== Ncbp1 – Nuclear cap-binding protein subunit 1 in Mus musculus (entries 1 to 184 of 368) ==

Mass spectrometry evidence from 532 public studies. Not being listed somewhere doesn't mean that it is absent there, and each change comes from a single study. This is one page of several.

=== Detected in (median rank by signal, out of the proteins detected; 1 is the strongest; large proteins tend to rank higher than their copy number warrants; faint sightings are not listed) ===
- embryo head: no. 540 of 7400 (1 study)
- activated CD4+ T cells: no. 470 of 4600 (2 studies, 350 to 580)
- round spermatids: no. 670 of 6100 (2 studies, 660 to 680)
- somites: no. 770 of 7500 (1 study)
- N9 microglia: no. 730 of 6300 (1 study)
- B cells: no. 740 of 6000 (3 studies, 720 to 790)
- anterior presomitic mesoderm: no. 830 of 7500 (1 study)
- lymph node T cells: no. 830 of 7000 (1 study)
- spleen B cells: no. 770 of 5900 (2 studies, 730 to 800)
- NSC-34 cells: no. 800 of 6300 (1 study)
- iKras PDAC cells: no. 720 of 5100 (1 study)
- colon epithelium (Mus musculus with Citrobacter rodentium): no. 810 of 6300 (1 study)
- spermatogonia: no. 800 of 5900 (2 studies, 610 to 990)
- neocortex: no. 750 of 5100 (1 study)
- spinal cord neural stem cells: no. 760 of 5400 (1 study)
- head: no. 810 of 5800 (1 study)
- muscle satellite cells: no. 560 of 2700 (1 study)
- orthotopic ovarian tumor: no. 330 of 930 (1 study)
- Ba/F3 cells: no. 780 of 4900 (3 studies, 700 to 840)
- posterior presomitic mesoderm: no. 960 of 7400 (1 study)
- B16-F10 cells: no. 970 of 7400 (1 study)
- Th2 cells: no. 970 of 7200 (2 studies, 600 to 1300)
- retinal progenitor cells: no. 800 of 4700 (1 study)
- activated B cells: no. 1000 of 7800 (2 studies, 830 to 1200)
- hepatoma cells: no. 1100 of 8600 (1 study)
- monocytic MDSCs: no. 530 of 1900 (1 study)
- blood progenitor cells: no. 1100 of 8300 (1 study)
- B16 cells: no. 920 of 5600 (1 study)
- embryo: no. 950 of 5700 (1 study)
- spleen T cells: no. 730 of 3300 (1 study)
- AML cells: no. 950 of 5600 (1 study)
- ML-1 cells: no. 1100 of 7000 (1 study)
- CD8+ T cells: no. 1000 of 6500 (15 studies, middle half 840 to 1500)
- bone marrow pro/pre-B cells: no. 830 of 4200 (1 study)
- thymus: no. 1100 of 7800 (3 studies, 1100 to 1300)
- lung adenocarcinoma cells: no. 960 of 5500 (1 study)
- testis: no. 1000 of 5900 (7 studies, 850 to 4400)
- fibroblasts: no. 1100 of 6400 (2 studies, 910 to 1200)
- LLC cells: no. 1000 of 5500 (1 study)
- activated splenocytes: no. 960 of 5000 (1 study)
- immortalized macrophages: no. 960 of 4900 (1 study)
- BMA3.1A7 cells: no. 1000 of 5500 (1 study)
- inhibitory forebrain neurons: no. 870 of 3800 (1 study)
- marginal zone B cells: no. 1000 of 4900 (1 study)
- CD4+ T cells: no. 1100 of 6100 (9 studies, middle half 800 to 1500)
- splenic marginal zone B cells: no. 1000 of 4900 (1 study)
- naive CD8+ T cells: no. 990 of 4700 (2 studies, 690 to 1300)
- T-cell blasts: no. 930 of 4100 (1 study)
- spermatocytes: no. 1200 of 7000 (1 study)
- cortical neurons (Mus musculus with West Nile virus): no. 1000 of 4800 (1 study)
- RAW264.7 cells (Mus musculus with Streptococcus suis): no. 770 of 2800 (1 study)
- gastruloids: no. 1000 of 5000 (1 study)
- immortalized bone marrow-derived macrophages: no. 1100 of 5100 (3 studies)
- forebrain excitatory neurons: no. 1000 of 4700 (1 study)
- MutuDC cells: no. 1200 of 6400 (1 study)
- cytotoxic T cells: no. 1200 of 6600 (5 studies, 940 to 1300)
- spinal cord stem cell cultures: no. 1100 of 4900 (1 study)
- naive CD4+ T cells: no. 920 of 3500 (4 studies, 510 to 1800)
- Pfa1 cells: no. 1000 of 4100 (1 study)
- splenic CD4+ T cells: no. 660 of 1700 (1 study)
- C2C12 cells: no. 1300 of 6100 (2 studies, 990 to 1500)
- tail tendon: no. 780 of 2300 (1 study)
- IMG microglial cells: no. 1400 of 7700 (2 studies, 1400 to 1500)
- bone marrow: no. 1300 of 6200 (3 studies, 1300 to 2200)
- pre-B cells: no. 920 of 3000 (2 studies, 780 to 1100)
- neural retina: no. 1300 of 6200 (2 studies, 1300 to 1400)
- T cells: no. 1200 of 5100 (4 studies, 860 to 1800)
- spinal cord macrophages: no. 1600 of 8400 (1 study)
- CLU177 cells: no. 1100 of 4100 (1 study)
- kidney medullary cells: no. 1100 of 4200 (1 study)
- cortical cultures (Mus musculus with Human alphaherpesvirus 1): no. 1100 of 4100 (1 study)
- primary neurons: no. 1700 of 9200 (1 study)
- embryonic stem cells: no. 1300 of 5000 (25 studies, middle half 960 to 1800)
- bone marrow inflammatory monocytes: no. 1500 of 6700 (1 study)
- mammary tumor cells: no. 950 of 2700 (1 study)
- neuroblastoma tumor: no. 1700 of 8200 (2 studies, 1600 to 1800)
- natural killer cells: no. 1200 of 4600 (2 studies, 1100 to 1400)
- muscle stem cells: no. 1400 of 5900 (2 studies, 1300 to 1500)
- retina: no. 1100 of 3800 (12 studies, middle half 1000 to 1300)
- spleen: no. 1600 of 7500 (9 studies, middle half 1400 to 1800)
- blood basophils: no. 1200 of 3700 (1 study)
- cancer-associated fibroblasts: no. 1400 of 5500 (1 study)
- hematopoietic progenitor cells: no. 1600 of 6600 (1 study)
- Hoxb8 progenitor cells: no. 1400 of 4800 (1 study)
- lineage-negative bone marrow cells: no. 1200 of 4000 (1 study)
- neural progenitor cells: no. 1300 of 4600 (2 studies, 750 to 1900)
- NIH-3T3 cells: no. 1400 of 4900 (7 studies, 1100 to 3500)
- cardiac outflow tract: no. 1600 of 6200 (1 study)
- rod photoreceptors: no. 640 of 1100 (1 study)
- MH22a cells: no. 1600 of 6300 (1 study)
- neural stem cells: no. 1300 of 4000 (3 studies, 970 to 1500)
- embryonic cerebral cortex: no. 1600 of 6200 (2 studies, 1200 to 1900)
- BV-2 cells: no. 1600 of 6100 (4 studies, 1200 to 2000)
- leukemia stem cells: no. 1600 of 6100 (2 studies, 930 to 2200)
- NCU10K cells: no. 1200 of 3600 (1 study)
- RAW264.7 cells: no. 1500 of 5300 (3 studies, 680 to 1700)
- colon (Mus musculus with Citrobacter rodentium): no. 1400 of 4700 (1 study)
- glomeruli: no. 2000 of 9700 (1 study)
- forebrain: no. 1800 of 7600 (1 study)
- Neuro-2a cells: no. 1700 of 6900 (3 studies, 900 to 1900)
- bone marrow monocytes: no. 1300 of 4100 (1 study)
- J774A.1 cells: no. 1600 of 5900 (1 study)
- podocytes: no. 1500 of 5500 (2 studies, 1500 to 1600)
- cortical neurons: no. 1600 of 5800 (6 studies, 920 to 2300)
- pancreatic epithelial cells: no. 1500 of 5400 (1 study)
- AML12 cells: no. 1300 of 4100 (3 studies, 1300 to 1800)
- lung tumor: no. 1500 of 5000 (2 studies, 820 to 2200)
- cerebral microvessels: no. 1000 of 2300 (1 study)
- LM3 cells: no. 1600 of 5800 (1 study)
- embryonic fibroblasts: no. 1500 of 5000 (25 studies, middle half 1200 to 1800)
- glomerular endothelial cells: no. 1400 of 4000 (1 study)
- bone marrow neutrophils: no. 1400 of 4000 (3 studies, 1400 to 1900)
- microglia: no. 1700 of 6000 (9 studies, middle half 1200 to 2000)
- E0771 cells: no. 1700 of 6000 (1 study)
- pericytes: no. 1600 of 5000 (1 study)
- pluripotent stem cells: no. 1900 of 7000 (1 study)
- tenocytes: no. 1800 of 6200 (1 study)
- Hoxb8-FL cells: no. 1200 of 2600 (1 study)
- intestinal organoids: no. 1600 of 4600 (3 studies, 1500 to 1900)
- preMegE bone marrow progenitors: no. 1500 of 4200 (1 study)
- primary myoblasts: no. 1600 of 5000 (2 studies, 960 to 2300)
- kidney glomerulus: no. 2200 of 8800 (1 study)
- pancreatic islets: no. 2000 of 7200 (4 studies, 1700 to 2600)
- ileum: no. 1800 of 6100 (1 study)
- peritoneal exudate cells: no. 1600 of 4700 (1 study)
- splenic red pulp macrophages: no. 1900 of 6400 (1 study)
- cerebellum: no. 1800 of 6000 (7 studies, 340 to 2900)
- mesangial cells: no. 1400 of 3500 (1 study)
- cortical GFP-negative cells: no. 1500 of 3900 (2 studies, 1400 to 1600)
- activated T cells: no. 1100 of 2300 (1 study)
- induced regulatory T cells: no. 1500 of 3800 (1 study)
- cortical cultures: no. 1600 of 4200 (1 study)
- cortical astrocytes: no. 1900 of 6500 (1 study)
- MEF cells: no. 1700 of 5100 (1 study)
- proximal colon: no. 1900 of 5900 (1 study)
- preosteoclasts: no. 1800 of 5600 (1 study)
- preCFU-E bone marrow progenitors: no. 1600 of 4400 (1 study)
- cortical thymic epithelial cells: no. 1300 of 2900 (1 study)
- alveolar type 2 cells: no. 1500 of 3700 (1 study)
- distal colon: no. 1900 of 6000 (1 study)
- mIMCD-3 cells: no. 1700 of 5100 (2 studies, 1700 to 1800)
- γδT17 cells: no. 1900 of 6100 (1 study)
- bone marrow-derived macrophages: no. 1900 of 6100 (9 studies, middle half 1600 to 2600)
- GT1-7 cells: no. 1600 of 4200 (1 study)
- ovary: no. 2100 of 6900 (2 studies, 1600 to 2500)
- liver endothelial cells: no. 1600 of 4100 (1 study)
- intestinal epithelial cells: no. 2200 of 7300 (1 study)
- forepaw: no. 1500 of 3500 (1 study)
- MIN6 cells: no. 1900 of 5600 (2 studies, 1200 to 2700)
- gastric epithelial cells: no. 1700 of 4400 (1 study)
- Hepa 1-6 cells: no. 2100 of 6100 (2 studies, 1400 to 2800)
- paw skin: no. 2200 of 6900 (2 studies)
- blastocyst: no. 1700 of 4300 (4 studies, 870 to 4000)
- alveolar macrophages: no. 1700 of 4000 (1 study)
- lens: no. 1500 of 3100 (2 studies)
- Hoxb8-derived neutrophils: no. 1700 of 3900 (1 study)
- peritoneal mast cells: no. 1900 of 4700 (1 study)
- pancreatic cancer organoids: no. 1900 of 5100 (1 study)
- ear dermis: no. 1200 of 2000 (1 study)
- peritoneal macrophages: no. 2300 of 6800 (1 study)
- colon epithelial cells: no. 1900 of 4700 (5 studies, 810 to 2300)
- KPK cells: no. 1700 of 3700 (1 study)
- large intestine: no. 2400 of 7300 (1 study)
- Pfa1 embryonic fibroblasts: no. 1200 of 1900 (1 study)
- dentate gyrus granule cell layer: no. 1700 of 3700 (1 study)
- CGR8 cells: no. 2200 of 6000 (1 study)
- Y1 cells: no. 1700 of 3400 (1 study)
- morula: no. 1600 of 3300 (3 studies, 1100 to 2900)
- pancreatic cancer cells: no. 2400 of 7100 (1 study)
- liver sinusoidal endothelial cells: no. 2300 of 6500 (1 study)
- Paneth cells: no. 2000 of 4600 (1 study)
- bone marrow-derived dendritic cells: no. 1700 of 3200 (1 study)
- lung tumor-derived cells: no. 1200 of 1800 (1 study)
- blood myeloid cells: no. 2300 of 6000 (1 study)
- back skin dermis: no. 1300 of 1900 (1 study)
- bEnd.3 cells: no. 2200 of 5300 (2 studies, 1700 to 2700)
- reticulocytes: no. 1500 of 2500 (1 study)
- midbrain: no. 2100 of 5100 (1 study)
- lung neutrophils: no. 1900 of 4000 (2 studies, 1200 to 2600)
- colon: no. 2000 of 4400 (8 studies, middle half 1700 to 2500)
- Th17 cells: no. 2100 of 4600 (2 studies, 1500 to 2600)
- MPC3 cells: no. 1500 of 2500 (1 study)
- reprogrammed hepatocytes: no. 1900 of 3800 (1 study)
- cultured microglia: no. 2600 of 7000 (1 study)